## Homo sapiens Ribonuclease inhibitor (RNH1) (entries 1 to 274 of 1370)

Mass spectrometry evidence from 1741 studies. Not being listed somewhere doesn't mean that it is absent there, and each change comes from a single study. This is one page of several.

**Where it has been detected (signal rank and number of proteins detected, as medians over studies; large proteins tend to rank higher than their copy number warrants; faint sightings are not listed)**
  gingival fibroblasts (Homo sapiens with Human alphaherpesvirus 1); no. 30 of 5200 (1 study)
  bone marrow mesenchymal progenitor cells; no. 41 of 3500 (1 study)
  Tig120 fibroblasts; no. 55 of 3500 (1 study)
  1321N1 cells; no. 110 of 11000 (1 study)
  monocyte-derived dendritic cells; no. 48 of 2100 (1 study)
  ML-2 cells; no. 81 of 5800 (1 study)
  MV4-11 cells; no. 86 of 6300 (6 studies, 57 to 290)
  OCI-AML3 cells; no. 83 of 4300 (3 studies, 74 to 230)
  SIG-M5 cells; no. 100 of 5800 (1 study)
  organotypic epidermis; no. 110 of 6700 (1 study)
  OCI-AML5 cells; no. 110 of 5900 (1 study)
  circulating osteoprogenitor cells; no. 76 of 2900 (1 study)
  OCI-AML2 cells; no. 110 of 5200 (2 studies, 72 to 140)
  THP-1 cells (Homo sapiens with Semliki Forest virus); no. 110 of 4900 (1 study)
  U1 cells (Homo sapiens with Human immunodeficiency virus 1); no. 120 of 6400 (1 study)
  bone marrow mesenchymal stromal cells; no. 110 of 4800 (2 studies, 70 to 150)
  H4 cells; no. 120 of 5100 (1 study)
  HCA2 fibroblasts; no. 73 of 2000 (1 study)
  dental pulp stem cells; no. 110 of 4400 (1 study)
  pancreatic cancer cell lines; no. 98 of 3500 (1 study)
  monocyte-derived mature dendritic cells (Homo sapiens with Human alphaherpesvirus 1); no. 100 of 3900 (1 study)
  monocyte-derived mature dendritic cells; no. 100 of 3900 (1 study)
  mature monocyte-derived dendritic cells; no. 100 of 3800 (1 study)
  Mono-Mac-6 cells; no. 130 of 6000 (1 study)
  mature monocyte-derived dendritic cells (Homo sapiens with human herpesvirus 2); no. 110 of 3800 (1 study)
  placenta barrier model; no. 150 of 7000 (1 study)
  mature monocyte-derived dendritic cells (Homo sapiens with human herpesvirus 1); no. 110 of 3800 (1 study)
  cardiac endothelial cells; no. 160 of 8400 (1 study)
  monocyte-derived mature dendritic cells (Homo sapiens with Human alphaherpesvirus 2); no. 110 of 3900 (1 study)
  synovial fibroblasts; no. 84 of 2200 (3 studies, 42 to 520)
  retinal pigment epithelium; no. 150 of 7100 (1 study)
  skin mast cells; no. 99 of 2900 (1 study)
  monocytes; no. 100 of 2900 (4 studies, 80 to 120)
  skin organoid epidermis; no. 160 of 7100 (1 study)
  H292 cells; no. 78 of 1700 (1 study)
  liver endothelial cells; no. 180 of 8400 (1 study)
  adipose-derived stem cells; no. 110 of 3100 (1 study)
  skin fibroblasts; no. 120 of 3900 (10 studies, middle half 98 to 230)
  dermal fibroblasts; no. 140 of 5300 (10 studies, middle half 120 to 180)
  macrophages; no. 120 of 3600 (2 studies, 110 to 130)
  H226 cells; no. 110 of 3100 (1 study)
  MFM223 and MDA-MB-231 cells; no. 170 of 6900 (1 study)
  myospheres; no. 100 of 2500 (1 study)
  chronic lymphocytic leukemia cells; no. 130 of 3800 (3 studies, 98 to 240)
  EOL-1 cells; no. 160 of 5900 (1 study)
  kidney endothelial cells; no. 190 of 8500 (1 study)
  memory T cells; no. 150 of 5500 (1 study)
  skeletal muscle myotubes; no. 120 of 3400 (2 studies, 97 to 150)
  osteoblasts; no. 180 of 7100 (1 study)
  monocytes (Homo sapiens with Zika virus); no. 110 of 2800 (1 study)
  lung endothelial cells; no. 200 of 8500 (1 study)
  PANC-1 cells; no. 160 of 5300 (9 studies, middle half 140 to 220)
  meibomian gland carcinoma cells; no. 130 of 3800 (1 study)
  iris; no. 110 of 2800 (1 study)
  MDA-MB-231-LM2 cells; no. 160 of 5600 (1 study)
  bone marrow stromal cells; no. 120 of 2800 (2 studies, 110 to 120)
  U-937 cells; no. 160 of 4900 (7 studies, 120 to 1200)
  epidermis of skin equivalent; no. 140 of 3700 (1 study)
  THP-1 cells (Homo sapiens with Mycobacterium marinum); no. 120 of 3100 (1 study)
  air-liquid interface bronchial epithelial cultures (Homo sapiens with Rhinovirus C); no. 99 of 1900 (1 study)
  intestinal epithelial cell monolayers; no. 170 of 5500 (1 study)
  AML blasts; no. 170 of 5800 (2 studies, 160 to 180)
  jejunal enteroids; no. 190 of 6700 (1 study)
  ME-1 cells; no. 180 of 5800 (1 study)
  THP-1 cells; no. 150 of 4400 (19 studies, middle half 92 to 260)
  EA.hy926 cells; no. 210 of 7900 (2 studies, 180 to 230)
  brain microvascular endothelial cells; no. 160 of 4900 (5 studies, 150 to 230)
  imBMEP-A cells; no. 140 of 3500 (1 study)
  skin-derived mast cells; no. 150 of 4100 (1 study)
  bone marrow stromal stem cells; no. 140 of 3700 (1 study)
  testicular peritubular cells; no. 120 of 2600 (2 studies)
  epithelial cells; no. 130 of 2900 (1 study)
  low-density neutrophils; no. 140 of 3200 (1 study)
  BJ-5ta cells; no. 190 of 6400 (1 study)
  CD34+ hematopoietic stem/progenitor cells; no. 200 of 7000 (1 study)
  adipose tissue mast cells; no. 130 of 3000 (1 study)
  MNT-1 cells; no. 180 of 5800 (2 studies, 110 to 260)
  blood outgrowth endothelial cells; no. 220 of 8300 (1 study)
  OECM-1 cells; no. 200 of 6700 (1 study)
  brown adipocytes; no. 140 of 3100 (1 study)
  leukemic stem/progenitor cells; no. 220 of 7800 (1 study)
  MOLM-13 cells; no. 170 of 4800 (4 studies, 110 to 340)
  ocular surface; no. 99 of 1600 (1 study)
  lentoid bodies; no. 230 of 8700 (1 study)
  naive T cells; no. 180 of 5400 (1 study)
  KGN cells; no. 160 of 4100 (3 studies, 140 to 230)
  coronary artery smooth muscle cells; no. 150 of 3600 (2 studies, 110 to 190)
  KM12C cells; no. 210 of 6800 (1 study)
  lung microvascular endothelial cells; no. 170 of 4600 (1 study)
  IMR-90 cells; no. 220 of 7500 (1 study)
  stem cell-derived cardiomyocyte aggregates; no. 160 of 4000 (1 study)
  monocyte-derived macrophages; no. 150 of 3400 (11 studies, middle half 140 to 300)
  SGBS preadipocytes; no. 140 of 2600 (1 study)
  brain endothelial cells; no. 250 of 8500 (1 study)
  internal thoracic artery endothelial cells; no. 150 of 3000 (1 study)
  NCI-H292 cells; no. 120 of 2000 (1 study)
  THP-1 macrophages (Homo sapiens with Vaccinia virus); no. 230 of 7200 (1 study)
  THP-1 macrophages; no. 170 of 4000 (10 studies, middle half 95 to 200)
  SKM-1 cells; no. 210 of 6000 (1 study)
  epidermis; no. 120 of 1900 (5 studies, 60 to 370)
  HFF-1 cells (Homo sapiens with Monkeypox virus); no. 150 of 3000 (1 study)
  Kasumi-1 cells; no. 180 of 4500 (3 studies, 140 to 280)
  tear fluid and conjunctival cells; no. 92 of 1100 (1 study)
  LS180 cells; no. 290 of 11000 (1 study)
  AsPC-1 cells; no. 180 of 4000 (3 studies, 140 to 450)
  dermis; no. 140 of 2300 (3 studies, 71 to 160)
  exocrine pancreas; no. 220 of 5800 (2 studies, 190 to 260)
  MM6 cells; no. 220 of 5900 (1 study)
  iPSC-derived astrocytes (Homo sapiens with JC polyomavirus); no. 260 of 7600 (1 study)
  BLM cells; no. 260 of 7700 (1 study)
  cartilage chondrocytes; no. 160 of 3100 (1 study)
  alveolar type 2 epithelial cells; no. 150 of 2600 (1 study)
  glomeruli; no. 190 of 3800 (2 studies, 170 to 200)
  coronary artery endothelial cells; no. 190 of 3900 (4 studies, 110 to 230)
  melanoma; no. 260 of 7300 (3 studies, 180 to 340)
  jejunal mucosa; no. 250 of 6400 (1 study)
  cancer-associated fibroblasts; no. 250 of 6700 (2 studies, 220 to 280)
  PL-21 cells; no. 230 of 5700 (1 study)
  prostate tumor orthograft (Homo sapiens with Mus musculus); no. 170 of 3000 (1 study)
  pancreatic tumor; no. 220 of 5100 (4 studies, 200 to 280)
  HEK293A cells; no. 210 of 4400 (1 study)
  Ewing sarcoma cells; no. 270 of 7300 (1 study)
  peripheral blood leukemia cells; no. 240 of 5600 (3 studies, 160 to 260)
  endothelial colony forming cells; no. 290 of 8300 (1 study)
  cholangiocytes; no. 270 of 7500 (1 study)
  bone marrow leukemic blasts; no. 150 of 2200 (1 study)
  peripheral blood AML blasts; no. 240 of 5500 (1 study)
  A549 cells (Homo sapiens with Influenza B virus); no. 230 of 5300 (1 study)
  SCC13 cells; no. 210 of 4400 (1 study)
  aortic smooth muscle cells; no. 230 of 5300 (1 study)
  UT-7 cells; no. 240 of 5900 (1 study)
  143B cells; no. 220 of 4500 (1 study)
  SK-MEL-2 cells; no. 260 of 6600 (1 study)
  aortic valve; no. 200 of 3800 (1 study)
  PANC-1 and stellate cell co-culture; no. 150 of 2200 (1 study)
  epidermal keratinocytes; no. 180 of 2900 (3 studies, 78 to 1800)
  KM12SM cells; no. 270 of 6700 (1 study)
  aortic endothelial cells; no. 260 of 6100 (2 studies, 230 to 290)
  intermediate monocytes; no. 220 of 4100 (1 study)
  N/TERT keratinocytes; no. 230 of 4700 (1 study)
  neuroepithelial stem cells; no. 190 of 3200 (1 study)
  prostate; no. 170 of 2500 (5 studies, 120 to 310)
  astrocytes; no. 220 of 4000 (3 studies, 200 to 920)
  colon submucosa/wall; no. 190 of 3000 (1 study)
  hTERT RPE-1 cells; no. 290 of 7100 (3 studies, 170 to 400)
  foreskin fibroblasts; no. 190 of 3000 (3 studies, 140 to 460)
  uterine fluid; no. 170 of 2400 (1 study)
  BT40 cells; no. 240 of 4600 (1 study)
  synovial membrane; no. 290 of 7000 (1 study)
  Hs 766T cells; no. 170 of 2400 (2 studies, 150 to 190)
  infrarenal aorta; no. 170 of 2300 (1 study)
  reticulocytes; no. 120 of 1200 (1 study)
  HFF-1 cells; no. 240 of 4700 (4 studies, 150 to 790)
  vertebra; no. 270 of 5700 (1 study)
  right atrium; no. 260 of 5200 (2 studies, 220 to 290)
  PLB-985 cells; no. 280 of 5900 (1 study)
  hematopoietic stem cells; no. 210 of 3500 (1 study)
  adrenal medulla; no. 180 of 2400 (1 study)
  kidney tubular epithelial cells; no. 350 of 9200 (1 study)
  HBEC3-KT cells; no. 250 of 4600 (1 study)
  BJ fibroblasts; no. 180 of 2500 (1 study)
  LM3 cells; no. 260 of 5300 (1 study)
  left atrium; no. 260 of 5300 (1 study)
  lung tumor; no. 250 of 4700 (5 studies, 140 to 470)
  mesangial cells; no. 300 of 6800 (1 study)
  head and neck squamous cell carcinoma tumor; no. 350 of 9200 (1 study)
  SK-BR-3 cells; no. 280 of 5600 (3 studies, 250 to 330)
  lung adenocarcinoma cells; no. 280 of 5600 (3 studies, 260 to 420)
  lung; no. 210 of 3100 (11 studies, middle half 180 to 350)
  ovarian tumor; no. 320 of 7300 (3 studies, 270 to 680)
  HUVEC; no. 300 of 6000 (7 studies, 240 to 740)
  peripheral blood leukocytes; no. 240 of 4100 (1 study)
  entorhinal cortex; no. 270 of 4800 (1 study)
  QH cells; no. 230 of 3500 (1 study)
  U-87 MG cells; no. 280 of 5200 (4 studies, 95 to 760)
  HGEK-16 gingival keratinocytes (Homo sapiens with Aggregatibacter actinomycetemcomitans); no. 220 of 3300 (1 study)
  SK-MEL-147 cells; no. 350 of 8000 (1 study)
  HMEC-1 cells; no. 220 of 3300 (1 study)
  metastatic tumor; no. 180 of 2100 (1 study)
  AC16 cells (Homo sapiens with Severe acute respiratory syndrome coronavirus 2); no. 260 of 4400 (1 study)
  low-grade serous ovarian cancer cells; no. 230 of 3400 (1 study)
  H441 cells; no. 340 of 7600 (3 studies, 300 to 1500)
  articular chondrocytes; no. 250 of 4000 (2 studies, 130 to 370)
  patient-derived tumoroids; no. 320 of 6600 (1 study)
  granulosa cells; no. 250 of 4000 (4 studies, 190 to 270)
  tumor interstitial fluid; no. 150 of 1400 (2 studies, 100 to 190)
  liver perfusate; no. 52 of 170 (1 study)
  MD55A3 cells; no. 350 of 7700 (1 study)
  paraganglioma; no. 240 of 3500 (1 study)
  RPTEC/TERT1 cells; no. 230 of 3300 (2 studies, 190 to 280)
  esophageal epithelium; no. 200 of 2500 (1 study)
  SNU-475 cells; no. 130 of 1000 (1 study)
  red blood cells; no. 89 of 490 (9 studies, middle half 57 to 130)
  adipocytes; no. 250 of 3700 (2 studies, 200 to 290)
  differentiated neurons; no. 230 of 3200 (1 study)
  mammary epithelial and breast cancer cell lines; no. 270 of 4300 (1 study)
  LS1034 cells; no. 360 of 7900 (1 study)
  glioblastoma; no. 240 of 3400 (8 studies, middle half 200 to 500)
  CHME3 cells; no. 250 of 3800 (1 study)
  A549-hACE2 cells (Homo sapiens with Severe acute respiratory syndrome coronavirus 2); no. 340 of 6700 (1 study)
  HGEK-16 gingival keratinocytes (Homo sapiens with Aggregatibacter aphrophilus with Aggregatibacter actinomycetemcomitans); no. 240 of 3300 (1 study)
  A549-hACE2 cells; no. 340 of 6700 (1 study)
  dermal interstitial fluid; no. 150 of 1300 (1 study)
  mammary xenograft tumor (Homo sapiens with Mus musculus); no. 380 of 8100 (1 study)
  ovary; no. 260 of 3600 (2 studies, 230 to 280)
  CA1 region of hippocampus; no. 310 of 5300 (1 study)
  tumor pericytes; no. 320 of 5600 (1 study)
  skin; no. 180 of 1800 (16 studies, middle half 160 to 250)
  amnion; no. 200 of 2100 (1 study)
  HUVEC-CS cells; no. 330 of 5900 (1 study)
  liver sinusoidal endothelial cells; no. 360 of 6800 (1 study)
  HGEK-16 gingival keratinocytes (Homo sapiens with Aggregatibacter aphrophilus); no. 250 of 3300 (1 study)
  anus; no. 220 of 2600 (1 study)
  gingival crevicular fluid (Homo sapiens with microbial community); no. 220 of 2500 (1 study)
  HFFF2 cells; no. 360 of 6700 (1 study)
  thoracic aorta; no. 360 of 6800 (1 study)
  MEG-01 cells; no. 380 of 7300 (2 studies, 290 to 460)
  iPSC-derived retinal pigment epithelium; no. 380 of 7600 (1 study)
  pancreatic cancer cells; no. 370 of 7000 (2 studies, 300 to 450)
  sperm; no. 230 of 2600 (9 studies, middle half 180 to 330)
  iPSC-derived microglia; no. 310 of 4800 (4 studies, 220 to 420)
  right ventricle myocardium; no. 230 of 2600 (1 study)
  HEL92.1.7 cells; no. 340 of 5800 (1 study)
  endothelial cells; no. 230 of 2700 (2 studies, 220 to 250)
  EGI-1 cells; no. 340 of 5800 (1 study)
  LN-229 cells; no. 200 of 2000 (2 studies, 120 to 280)
  mature scar; no. 170 of 1400 (1 study)
  pancreatic stellate cells; no. 230 of 2600 (2 studies, 170 to 300)
  neutrophils; no. 250 of 3100 (4 studies, 170 to 660)
  SK-N-SH cells (Homo sapiens with Severe acute respiratory syndrome coronavirus 2); no. 310 of 4600 (1 study)
  A549 cells (Homo sapiens with Severe acute respiratory syndrome coronavirus 2); no. 290 of 4100 (4 studies, 170 to 800)
  SCaBER cells; no. 340 of 5400 (1 study)
  Patu-T cells; no. 240 of 2800 (1 study)
  lung alveoli; no. 190 of 1700 (1 study)
  Capan-2 cells; no. 230 of 2400 (3 studies, 180 to 710)
  lymphoma cell lines; no. 440 of 9100 (1 study)
  mammary gland; no. 140 of 950 (1 study)
  skin tumor; no. 270 of 3500 (2 studies, 270 to 280)
  colorectal adenoma; no. 330 of 5200 (2 studies, 300 to 370)
  valve interstitial cells; no. 400 of 7600 (1 study)
  MDA-MB-231 cells; no. 300 of 4100 (38 studies, middle half 220 to 460)
  enteroids; no. 370 of 6300 (1 study)
  induced regulatory T cells; no. 280 of 3500 (1 study)
  colon mucosa; no. 290 of 3700 (4 studies, 170 to 360)
  CD4+CCR6+ T cells; no. 330 of 5000 (1 study)
  prostate cancer organoids; no. 400 of 7100 (1 study)
  liver metastasis; no. 400 of 7000 (1 study)
  HL-60 cells; no. 320 of 4600 (6 studies, 190 to 1100)
  hepatic stellate cells; no. 380 of 6400 (1 study)
  pelvis; no. 350 of 5400 (1 study)
  high-grade glioma; no. 280 of 3500 (2 studies, 240 to 320)
  NB4 cells; no. 340 of 4900 (2 studies, 270 to 410)
  DU145 cells; no. 380 of 6200 (2 studies, 320 to 440)
  HGEK-16 gingival keratinocytes; no. 270 of 3100 (1 study)
  left ventricle myocardium; no. 250 of 2700 (3 studies, 210 to 250)
  medulla oblongata; no. 260 of 2900 (1 study)
  luminal progenitor cells; no. 370 of 5800 (1 study)
  left ventricle; no. 350 of 5000 (5 studies, 200 to 730)
  blood neutrophils; no. 290 of 3500 (10 studies, middle half 270 to 330)
  ARPE-19 cells; no. 400 of 6600 (2 studies, 280 to 510)
  lens; no. 150 of 880 (2 studies, 120 to 180)
  lymph node; no. 220 of 2000 (1 study)
  mesenchymal stem cells; no. 340 of 4800 (4 studies, 130 to 520)
  A431 cells; no. 390 of 6200 (4 studies, 200 to 1100)
  triple-negative breast cancer cells; no. 240 of 2300 (1 study)
  H1299 cells; no. 430 of 7300 (3 studies, 300 to 580)
  RMG-1 cells; no. 250 of 2500 (1 study)
  kidney cortex; no. 280 of 3100 (3 studies, 210 to 960)
  ECRF24 cells; no. 290 of 3300 (1 study)
  tear fluid; no. 230 of 2100 (8 studies, middle half 190 to 260)
  peripheral blood mononuclear cells; no. 390 of 5900 (5 studies, 90 to 1100)
  blood; no. 160 of 950 (3 studies, 41 to 340)
  RS4;11 cells; no. 390 of 5800 (1 study)
  A-498 cells; no. 370 of 5300 (2 studies, 220 to 530)